## Speg – Striated muscle-specific serine/threonine-protein kinase, Mus musculus

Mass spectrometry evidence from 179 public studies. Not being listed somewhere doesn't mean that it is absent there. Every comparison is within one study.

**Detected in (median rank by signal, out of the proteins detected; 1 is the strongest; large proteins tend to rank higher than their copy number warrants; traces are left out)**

* muscle — no. 130 of 3500 (3 studies, 130 to 1200)
* diaphragm — no. 180 of 6100 (1 study)
* extensor digitorum longus muscle — no. 320 of 3400 (2 studies, 180 to 460)
* triceps brachii muscle — no. 250 of 2000 (1 study)
* skeletal muscle fibers — no. 250 of 1500 (3 studies, 230 to 730)
* flexor digitorum brevis muscle — no. 280 of 1700 (1 study)
* rectus femoris muscle — no. 360 of 2700 (1 study)
* muscle-tendon junction — no. 430 of 3400 (1 study)
* skeletal muscle — no. 450 of 3200 (16 studies, middle half 280 to 670)
* plantaris muscle — no. 140 of 300 (1 study)
* left atrium — no. 620 of 5300 (2 studies, 510 to 730)
* right atrium — no. 650 of 5500 (2 studies, 530 to 770)
* gastrocnemius muscle — no. 510 of 3100 (6 studies, 340 to 730)
* quadriceps muscle — no. 600 of 3100 (3 studies, 170 to 770)
* heart left ventricle — no. 540 of 2500 (6 studies, 130 to 1600)
* heart — no. 700 of 3700 (32 studies, middle half 350 to 1200)
* tibialis anterior muscle — no. 510 of 1900 (4 studies, 370 to 630)
* right ventricle — no. 820 of 4800 (4 studies, 550 to 1200)
* blood plasma — no. 410 of 1100 (2 studies, 350 to 460)
* left ventricle — no. 840 of 4700 (6 studies, 240 to 1300)
* cardiomyocytes — no. 540 of 1800 (3 studies, 230 to 800)
* soleus muscle — no. 920 of 4800 (5 studies, 280 to 1100)
* glomeruli — no. 1700 of 9700 (1 study)
* ascites — no. 710 of 1500 (2 studies, 630 to 800)
* cerebrospinal fluid — no. 890 of 2200 (1 study)
* N9 microglia — no. 1600 of 6300 (1 study)
* tendon — no. 1300 of 3600 (1 study)
* podocytes — no. 2000 of 7400 (1 study)
* NSC-34 cells — no. 2100 of 6300 (1 study)
* thoracic aorta — no. 2400 of 7900 (1 study)
* cortical astrocytes — no. 2200 of 6500 (1 study)
* pancreas — no. 2500 of 7900 (1 study)
* heart infarct border zone — no. 1600 of 2900 (1 study)
* C2C12 myotubes — no. 2200 of 5300 (2 studies, 1900 to 2500)
* monocytic MDSCs — no. 1300 of 1900 (1 study)
* striatum — no. 2800 of 8300 (2 studies, 740 to 4800)
* cortical GFP-negative cells — no. 2100 of 3900 (2 studies, 1200 to 3000)
* lung fibroblasts — no. 2800 of 7100 (1 study)
* prefrontal cortex — no. 2600 of 6300 (2 studies, 2400 to 2900)
* brain — no. 2900 of 7400 (9 studies, middle half 2300 to 3800)
* cortical neurons — no. 3300 of 8600 (1 study)
* hippocampus — no. 2800 of 5800 (11 studies, middle half 2000 to 3700)
* immortalized bone marrow-derived macrophages — no. 3100 of 6300 (1 study)
* activated CD4+ T cells — no. 2600 of 4400 (1 study)
* spleen — no. 3600 of 8800 (2 studies, 1900 to 5400)
* stomach — no. 3500 of 7100 (1 study)
* embryonic fibroblasts — no. 3500 of 6900 (4 studies, 2300 to 4700)
* J774A.1 cells — no. 3300 of 5900 (1 study)
* colon — no. 3400 of 6100 (2 studies, 2700 to 4200)
* large intestine — no. 3800 of 7300 (1 study)
* BV-2 cells — no. 3500 of 6200 (3 studies, 2100 to 3700)
* bone marrow-derived macrophages — no. 3600 of 6400 (4 studies, 3200 to 4000)
* liver — no. 4300 of 8600 (3 studies, 1300 to 5500)
* cerebral cortex — no. 3700 of 6600 (5 studies, 1000 to 4500)
* dentate gyrus — no. 3300 of 4700 (1 study)
* cardiac outflow tract — no. 3900 of 6200 (1 study)
* glomerulus — no. 3900 of 6300 (3 studies, 3800 to 4200)
* kidney tubules — no. 4200 of 6600 (1 study)
* hippocampal neurons — no. 4700 of 8000 (1 study)
* primary neurons — no. 5200 of 9200 (1 study)
* IMG microglial cells — no. 4900 of 7700 (2 studies, 4600 to 5100)
* lung — no. 5000 of 8000 (2 studies, 3600 to 6400)
* kidney glomerulus — no. 5200 of 8800 (1 study)
* kidney — no. 5800 of 11000 (1 study)
* ML-1 cells — no. 4800 of 7100 (1 study)
* CD8+ T cells — no. 5100 of 7700 (1 study)
* thalamus — no. 5800 of 8800 (1 study)

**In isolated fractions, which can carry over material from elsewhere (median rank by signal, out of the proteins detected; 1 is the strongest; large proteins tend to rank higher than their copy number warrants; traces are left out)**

* skeletal muscle, integral membranes — no. 54 of 1100 (1 study)
* gastrocnemius muscle, soluble fraction — no. 120 of 4300 (1 study)
* heart, decellularized extracellular matrix — no. 97 of 2600 (1 study)
* heart, membranes — no. 160 of 4900 (1 study)
* heart left ventricle, soluble fraction — no. 170 of 3800 (1 study)
* skeletal muscle, insoluble fraction — no. 160 of 1800 (1 study)
* heart, integral membranes — no. 150 of 1100 (1 study)
* skeletal muscle, myofibrillar fraction — no. 220 of 1100 (1 study)
* cerebral cortex, synaptoneurosomes — no. 950 of 8600 (1 study)

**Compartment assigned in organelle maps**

* cytoplasm — liver

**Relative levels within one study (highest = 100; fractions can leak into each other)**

* skeletal muscle 100, muscle-tendon junction 88, tendon 20
* BV-2 cells 100, cultured microglia 5, microglia 1
* brain 100, liver 53, kidney 45
* skeletal muscle 100, heart 30, brain 8, stomach 8, down to small intestine 4

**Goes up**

* quiescent primary lung fibroblasts from mice, grown to confluence in culture; 450 mOsm/l medium vs 350 mOsm/l control, both at 37 °C: 1.4-fold (n=2)
* pancreas of mice; cerulein-induced acute pancreatitis vs sham: 1.8-fold (n=6)
* spleen of C57BL/6J mice; 4 weeks vs 1 week of age: 5.1-fold (n=10)

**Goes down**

* whole aorta of Srf-floxed mice treated with tamoxifen; smooth muscle Srf knockout vs Cre-negative control: 1.6-fold (n=6)
* decellularized extracellular matrix of colon from mice; DSS colitis day 10 vs healthy: 2.2-fold (n=5)
* corpus callosum of mice; lysolecithin lesion at 7 dpi vs no injection: quantified only in 0 dpi control (n=4)
* mouse E14Tg2a embryonic stem cells; epiblast-like stem cells (72 h) vs 2iL ground state: quantified only in 2iL ground state (n=3)
* mouse E14Tg2a embryonic stem cells; 2iL to serum/LIF for 7 days vs 2iL: quantified only in 2iL ground state (n=3)
* gastrocnemius muscle of adult male mice; COX10 knockout vs wild type: 1.9-fold (n=3)
* heart tissue of mice; heterozygous Chchd10 mutant knock-in vs wild type: 2.1-fold (n=4)
* right ventricle of mice; Pkp2 conditional knockout vs control: 1.4-fold (n=5)

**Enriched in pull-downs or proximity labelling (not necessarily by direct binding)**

* hearts of adult mice; anti-Yap IP vs IgG control IP: 2.9-fold (n=8)
* streptavidin pull-downs from quadriceps muscle of adult mice; titin-BioID knock-in vs wild type: 4.6-fold (n=3)
* streptavidin pull-downs from sternocleidomastoid muscle of biotin-injected mice; neurofascin-155-TurboID proximity labelling vs no-TurboID control: 38-fold (n=2)

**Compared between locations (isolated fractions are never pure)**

* Mus musculus; GFP-positive interneurons vs GFP-negative cells, both sham: 2.7-fold higher (n=6)
* Mus musculus; kidney vs brain: 2.2-fold lower (n=2)
* Mus musculus; liver vs brain: 1.9-fold lower (n=2)
* soleus muscle of mice, dissected into parts; tendon vs central muscle: 5.1-fold lower (n=4)
* soleus muscle of mice, dissected into parts; tendon vs muscle-tendon junction: 4.7-fold lower (n=4)

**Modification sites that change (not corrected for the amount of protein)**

* S2004 phosphorylation (Q62407): mouse Ba/F3 pro-B cells expressing JAK2 V617F; MEK inhibitor vs DMSO: quantified only in DMSO (n=4)
* S2004 phosphorylation (Q62407): mouse Ba/F3 cells expressing FLT3-ITD with the insertion in the juxtamembrane domain; quizartinib (24 h) vs untreated: 1.8-fold higher (n=4)
* S2019 and/or S2020 phosphorylation (Q62407): muscle bundles of mice; compound 258 (30 min) vs vehicle (30 min): 3.4-fold higher (n=5)
* S2020 phosphorylation (Q62407): ULK1/ULK2 double knockout mouse embryonic fibroblasts; HBSS starvation (1 h) vs fed DMEM, in ULK1-re-expressing cells: 3.2-fold lower (n=5)
* S2020 phosphorylation (Q62407): left ventricle tissue of adult mice; enalapril and metoprolol vs saline, in sham-operated mice: 2.9-fold lower (n=6)
* S2042 phosphorylation (Q62407): mouse 3T3-L1 adipocytes differentiated in culture; dexamethasone vs untreated, both insulin-stimulated: 2.9-fold lower (n=4)
* S2042 phosphorylation (Q62407): mouse 3T3-L1 adipocytes differentiated in culture; TNF vs untreated, both insulin-stimulated: 1.8-fold lower (n=4)
* S2042 phosphorylation (Q62407): mouse 3T3-L1 adipocytes differentiated in culture; dexamethasone vs untreated, both unstimulated: 3-fold lower (n=4)
* S2042 phosphorylation (Q62407): mouse 3T3-L1 adipocytes differentiated in culture; TNF vs untreated, both unstimulated: 2.5-fold lower (n=4)
* S2042 phosphorylation (Q62407): mouse 3T3-L1 adipocytes differentiated in culture; antimycin A vs untreated, both unstimulated: 2.3-fold lower (n=4)
* S2042 phosphorylation (Q62407): mouse Ba/F3 pro-B cells expressing JAK2; ruxolitinib and EPO vs EPO alone, wild-type JAK2: 2.1-fold lower (n=4)
* S2042 phosphorylation (Q62407): mouse Ba/F3 cells expressing FLT3-ITD with the insertion in the juxtamembrane domain; quizartinib (24 h) vs untreated: 2-fold higher (n=4)
* S2042 phosphorylation (Q62407): muscle bundles of mice; compound 258 (30 min) vs vehicle (30 min): 1.7-fold lower (n=5)
* S2114 phosphorylation (Q62407): mouse Ba/F3 cells expressing FLT3-ITD with the insertion in the juxtamembrane domain; quizartinib (24 h) vs untreated: 1.7-fold higher (n=4)
* S2114 phosphorylation (Q62407): mouse NMuMG mammary epithelial cells stably expressing the indicated construct; Fgfr2 lacking exon 18 vs full-length Fgfr2: 1.7-fold higher (n=4)
* S2114 phosphorylation (Q62407): mouse NMuMG mammary epithelial cells stably expressing the indicated construct; Fgfr2 lacking exon 18 fused to Bicc1 vs full-length Fgfr2 fused to Bicc1: 1.5-fold higher (n=3)
* S2135 phosphorylation (Q62407): mouse Ba/F3 cells expressing FLT3-ITD with the insertion in the juxtamembrane domain; quizartinib (24 h) vs untreated: 1.6-fold higher (n=4)
* S2135 phosphorylation (Q62407): quiescent primary lung fibroblasts from mice, grown to confluence in culture; 32 °C vs 37 °C, both in 350 mOsm/l medium: 1.7-fold lower (n=2)
* S2182 phosphorylation (Q62407): quiescent primary lung fibroblasts from mice, grown to confluence in culture; 450 mOsm/l medium vs 350 mOsm/l control, both at 37 °C: 1.6-fold higher (n=2)
* S2182 phosphorylation (Q62407): quiescent primary lung fibroblasts from mice, grown to confluence in culture; 32 °C vs 37 °C, both in 350 mOsm/l medium: 1.4-fold lower (n=2)
* S2207 phosphorylation (Q62407): muscle bundles of mice; compound 258 (2 h) vs vehicle (2 h): 1.6-fold lower (n=5)
* S2288 phosphorylation (Q62407): quiescent primary lung fibroblasts from mice, grown to confluence in culture; 32 °C vs 37 °C, both in 350 mOsm/l medium: 1.4-fold lower (n=2)
* S2361 phosphorylation (Q62407): cortex of 4-6 week-old mice; TrkC D240A;D242A knock-in vs wild type: 1.5-fold lower (n=4)
* S2361 phosphorylation (Q62407): quiescent primary lung fibroblasts from mice, grown to confluence in culture; 450 mOsm/l medium vs 350 mOsm/l control, both at 37 °C: 1.5-fold higher (n=2)
* S2441 phosphorylation (Q62407): hearts of 15-week-old male FVB mice; ErbB2 knock-in with ERRα knockout vs wild type: 7.8-fold lower (n=5)
* S2442 phosphorylation (Q62407): hippocampus of 4-week-old mice; TrkC D240A;D242A knock-in vs wild type: 1.3-fold higher (n=4)
* S2447 phosphorylation (Q62407): quiescent primary lung fibroblasts from mice, grown to confluence in culture; 450 mOsm/l medium vs 350 mOsm/l control, both at 37 °C: 1.4-fold higher (n=2)
* S2451 phosphorylation (Q62407): cortex of 4-6 week-old mice; TrkC D240A;D242A knock-in vs wild type: 1.3-fold higher (n=4)
* S2461 phosphorylation (Q62407): muscle bundles of mice; compound 258 (30 min) vs vehicle (30 min): 2.3-fold higher (n=5)
* S2777 phosphorylation (Q62407): left ventricle tissue of adult mice; enalapril and metoprolol vs saline, in sham-operated mice: 2-fold higher (n=6)
* S2777 phosphorylation (Q62407): muscle bundles of mice; compound 258 (2 h) vs vehicle (2 h): 1.6-fold lower (n=5)
* S382 phosphorylation (Q62407): muscle bundles of mice; compound 258 (2 h) vs vehicle (2 h): 2.5-fold lower (n=5)
* S394 phosphorylation (Q62407): cultured hippocampal neurons from mouse embryos (DIV21); high KCl (56 mM, 5 min) vs low KCl (5.6 mM, 5 min): 2.2-fold lower (n=4)
* S423 phosphorylation (Q62407): quiescent primary lung fibroblasts from mice, grown to confluence in culture; 450 mOsm/l medium vs 350 mOsm/l control, both at 37 °C: 1.8-fold higher (n=2)
* S439 phosphorylation (Q62407): quiescent primary lung fibroblasts from mice, grown to confluence in culture; 450 mOsm/l medium vs 350 mOsm/l control, both at 37 °C: 2.3-fold higher (n=2)
* S493 phosphorylation (Q62407): muscle bundles of mice; compound 258 (2 h) vs vehicle (2 h): 2.3-fold lower (n=5)
* S493 phosphorylation (Q62407): striatum of mice; low dose SKF vs vehicle: quantified only in vehicle (n=4)
* S545+T546 phosphorylation (Q62407): hippocampus of 4-week-old mice; TrkC D240A;D242A knock-in vs wild type: 1.4-fold higher (n=4)
* S554 phosphorylation (Q62407): cultured hippocampal neurons from mouse embryos (DIV21); high KCl (56 mM, 5 min) vs low KCl (5.6 mM, 5 min): 1.5-fold lower (n=4)
* S614 phosphorylation (Q62407): left ventricle tissue of adult mice; enalapril and metoprolol vs saline, in sham-operated mice: 1.8-fold higher (n=6)
* S860 phosphorylation (Q62407): cortex of 4-6 week-old mice; TrkC D240A;D242A knock-in vs wild type: 1.4-fold lower (n=4)
* T2847 phosphorylation (Q62407): cortex of 4-6 week-old mice; TrkC D240A;D242A knock-in vs wild type: 1.5-fold higher (n=4)
* T2847 phosphorylation (Q62407): quiescent primary lung fibroblasts from mice, grown to confluence in culture; 450 mOsm/l medium vs 350 mOsm/l control, both at 37 °C: 1.8-fold higher (n=2)
* T2847 phosphorylation (Q62407): mouse NMuMG mammary epithelial cells stably expressing the indicated construct; full-length Fgfr2 overexpression vs GFP: quantified only in Fgfr2-FL (n=4)
* T2847 phosphorylation (Q62407): mouse NMuMG mammary epithelial cells stably expressing the indicated construct; Fgfr2 lacking exon 18 overexpression vs GFP: quantified only in Fgfr2-dE18 (n=4)
* T2886 phosphorylation (Q62407): muscle bundles of mice; compound 258 (2 h) vs vehicle (2 h): 1.9-fold lower (n=5)
* T453 phosphorylation (Q62407): muscle bundles of mice; compound 258 (2 h) vs vehicle (2 h): 1.8-fold lower (n=5)
* T453+S463+S467 phosphorylation (Q62407): cortex of 4-6 week-old mice; TrkC D240A;D242A knock-in vs wild type: 1.3-fold lower (n=4)
* Y1605 phosphotyrosine (Q62407): mouse NMuMG mammary epithelial cells stably expressing the indicated construct; Fgfr2 lacking exon 18 vs full-length Fgfr2: 3.4-fold higher (n=3)